# FOLR2, Folate receptor beta in Homo sapiens

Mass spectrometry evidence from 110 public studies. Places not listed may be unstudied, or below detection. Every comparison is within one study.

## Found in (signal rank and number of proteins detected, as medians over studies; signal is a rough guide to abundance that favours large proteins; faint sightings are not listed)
thoracic aorta	#440 of 6800 (1 study)
skull bone marrow	#870 of 4300 (1 study)
iPSC-derived macrophages	#1100 of 7200 (2 studies, 570 to 1700)
synovial membrane	#1100 of 7000 (1 study)
monocyte-derived macrophages	#1100 of 5700 (3 studies, 160 to 1200)
iPSC-derived microglia	#760 of 2600 (2 studies, 570 to 950)
vertebra	#1200 of 5700 (1 study)
pelvis	#1200 of 5400 (1 study)
cerebrospinal fluid	#580 of 1200 (7 studies, 430 to 760)
intestine	#840 of 2200 (1 study)
amniotic fluid	#760 of 1800 (1 study)
placental villi (Homo sapiens with Zika virus)	#1000 of 3200 (1 study)
placental villi	#1100 of 3200 (1 study)
colon	#1400 of 4800 (3 studies, 1300 to 2100)
breast	#1600 of 5900 (3 studies, 860 to 2400)
aortic valve	#1300 of 3800 (1 study)
meninges	#1200 of 3100 (1 study)
skin	#1300 of 3700 (5 studies, 820 to 2000)
melanoma	#1700 of 6100 (2 studies, 1200 to 2200)
skull	#1500 of 4200 (2 studies, 1400 to 1500)
anus	#1100 of 2600 (1 study)
lung	#1800 of 5800 (5 studies, 760 to 3200)
kidney	#1600 of 4600 (2 studies, 1600 to 1700)
urine	#1100 of 1900 (2 studies, 940 to 1200)
visceral adipose tissue	#1200 of 2300 (1 study)
subcutaneous adipose tissue	#1600 of 3900 (2 studies, 1400 to 1800)
urinary bladder	#1800 of 4600 (1 study)
pancreatic tumor	#2400 of 8200 (2 studies, 1900 to 3000)
tonsil	#1300 of 2200 (1 study)
vertebra bone marrow	#2100 of 5400 (1 study)
right atrial appendage	#1800 of 3900 (1 study)
bronchoalveolar lavage fluid	#1300 of 2000 (1 study)
microglia	#2400 of 7200 (1 study)
sonicate fluid	#1500 of 2700 (1 study)
nasal mucosa	#1800 of 4000 (1 study)
right atrium	#2100 of 5200 (2 studies)
placenta	#1500 of 2500 (1 study)
appendix	#1300 of 2000 (1 study)
craniopharyngioma	#1800 of 3600 (1 study)
pleura	#2200 of 5500 (1 study)
carotid atherosclerotic plaque	#2000 of 4400 (1 study)
pelvis bone marrow	#2300 of 5500 (1 study)
left atrium	#2300 of 5300 (1 study)
colon submucosa/wall	#1800 of 3000 (1 study)
liver	#2300 of 4900 (13 studies, middle half 2000 to 2500)
femoral artery	#2000 of 3600 (1 study)
pancreatic stroma	#2500 of 5300 (1 study)
Burkitt lymphoma tumor	#2400 of 4900 (1 study)
colon mucosa	#2300 of 4200 (1 study)
olfactory mucosa	#2200 of 3300 (1 study)
heart	#2500 of 4200 (1 study)
myocardium	#3000 of 6000 (1 study)
adrenal gland	#2900 of 5600 (2 studies, 1400 to 4500)
left ventricle	#2800 of 4700 (2 studies, 2200 to 3300)
ovarian tumor	#3600 of 7700 (2 studies, 3400 to 3700)
ovarian carcinoma	#2800 of 4400 (1 study)
interventricular septum	#3100 of 5400 (1 study)
colorectal tumor	#4400 of 10000 (1 study)
head and neck squamous cell carcinoma tumor	#4500 of 9200 (1 study)
kidney tubulointerstitium	#4000 of 6800 (1 study)
kidney cortex	#3900 of 6200 (1 study)
metastatic pancreatic ductal adenocarcinoma tumor	#4200 of 7000 (1 study)
liver metastasis	#4800 of 7000 (1 study)
medulloblastoma	#4900 of 7200 (1 study)
Merkel cell carcinoma xenograft tumor (Homo sapiens with Mus musculus)	#7000 of 11000 (1 study)

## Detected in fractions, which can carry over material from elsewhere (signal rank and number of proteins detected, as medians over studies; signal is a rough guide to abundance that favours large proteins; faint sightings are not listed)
appendix, lysosome-enriched fraction	#160 of 2100 (1 study)
ascites, extracellular vesicles	#390 of 2900 (1 study)
prefrontal cortex, large extracellular vesicles	#280 of 1100 (1 study)
metastatic melanoma tissue, extracellular vesicles	#680 of 6000 (1 study)
breast adipose tissue, extracellular vesicles	#490 of 2300 (1 study)
blood plasma, depleted of abundant proteins	#720 of 2600 (2 studies, 650 to 780)
cerebral cortex, microvessels	#1300 of 6100 (1 study)

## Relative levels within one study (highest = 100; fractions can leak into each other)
Kupffer cells 100, hepatocytes 1
COG-LL-355h cells 100, MHH-CALL-4 cells 77, Kasumi-10 cells 48, COG-LL-394h cells 28, down to BE-13 cells 3
stromal vascular fraction 100, white adipose tissue 30

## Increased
engineered cardiac microtissues from human embryonic stem cell-derived cardiomyocytes and fibroblasts; hESC-macrophage engraftment vs no macrophages, day 3: quantified only in Macrophage day 3 (n=7)
frontal cortex tissue homogenates from human donors; cerebral amyloid angiopathy vs non-demented controls (Braak 0-3): 1.7-fold (n=5)
formalin-fixed paraffin-embedded liver tissue from patients with hepatocellular carcinoma; lymphocyte-rich hepatocellular carcinoma vs adjacent normal tissue: 1.6-fold (n=13)
RIPA-soluble protein fraction of human liver tissue; severe alcohol-related hepatitis vs healthy liver: 2.2-fold (n=11)
RIPA-soluble protein fraction of human liver tissue; severe alcohol-related hepatitis vs alcohol-related cirrhosis: 1.7-fold (n=12)
lung tissue biopsies from adult patients; idiopathic pulmonary fibrosis vs control: 1.9-fold (n=11)

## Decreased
adrenal gland tissue from children; adrenocortical tumour vs normal adrenal tissue: 1.6-fold (n=32)
surgically resected breast tissue from patients with triple-negative breast cancer; triple-negative breast tumor vs matched adjacent non-tumor tissue: 3.8-fold (n=9)
brain microvessels isolated from post-mortem human cortex; development group (neonates and infants) vs children and adults: 3.2-fold (n=10)
cerebrospinal fluid from human patients; subarachnoid hemorrhage vs control: 1.7-fold (n=4)
extracellular vesicles isolated from the interstitium of human colon tissue; colon tumour vs non-tumour mucosa: 4.5-fold (n=10)
colon tissue from colorectal cancer patients; colorectal cancer tumor vs adjacent normal tissue: 5.3-fold (n=45)
microdissected parenchymal regions of pancreas from pancreatic ductal adenocarcinoma patients; neoplastic parenchyma vs histologically healthy acinar parenchyma: 3.1-fold (n=9)
human iPSC-derived microglia from healthy control lines; LPS (100 ng/ml, 24 h) vs untreated: 2.2-fold (n=2, technical repeats)
liver tissue from patients with hepatocellular carcinoma; hepatocellular carcinoma tumor vs adjacent non-tumor tissue: 2.3-fold (n=124)
early-stage non-small cell lung cancer tumours; large cell neuroendocrine carcinoma vs adenocarcinoma: 1.3-fold (n=10)
in vitro polarized macrophages derived from blood monocytes of healthy donors; M1 polarization (LPS + IFN-gamma) vs M2 polarization (IL-4 + IL-13): 8.5-fold (n=3)
sonicate fluid from arthroplasty components removed at revision surgery from people; periprosthetic joint infection vs non-infectious arthroplasty failure: 1.8-fold (n=24)

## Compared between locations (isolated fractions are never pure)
Homo sapiens extracellular vesicles; adipocyte-fraction EVs vs stromal vascular fraction EVs: 1.5-fold lower (n=11)
extracellular vesicles isolated by density gradient from postmortem brain tissue of individuals with Alzheimer's disease; density fraction 4 (endo-lysosomal-enriched EVs) vs fraction 1 (plasma membrane-enriched EVs): 2-fold lower (n=8)
extracellular vesicles isolated by density gradient from postmortem brain tissue of individuals with Alzheimer's disease; density fraction 7 (mitochondria-enriched EVs) vs fraction 4 (endo-lysosomal-enriched EVs): 2.6-fold lower (n=8)
extracellular vesicles isolated by density gradient from postmortem brain tissue of individuals with Alzheimer's disease; density fraction 8 vs fraction 1: 5.4-fold lower (n=5)
cortical brain tissue of healthy adult humans; isolated cerebral vessels vs bulk cortical tissue: 4.5-fold higher (n=4)
Homo sapiens; subacromial bursa vs supraspinatus tendon: 2.4-fold higher (n=7)
Homo sapiens; visceral vs subcutaneous adipose tissue: 1.6-fold higher (n=32)
Homo sapiens; whole adipose tissue vs stromal vascular fraction: 3.1-fold lower (n=7)